# LOC100273676, dihydroxy-acid dehydratase in Zea mays

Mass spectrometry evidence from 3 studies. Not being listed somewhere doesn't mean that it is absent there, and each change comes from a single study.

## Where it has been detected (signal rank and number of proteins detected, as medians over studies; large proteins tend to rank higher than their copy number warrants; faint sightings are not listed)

  root (Zea mays with Herbaspirillum seropedicae)	rank 280 of 1000 (1 study)
  root	rank 360 of 1000 (2 studies, 330 to 390)
  leaf	rank 510 of 1400 (2 studies, 300 to 720)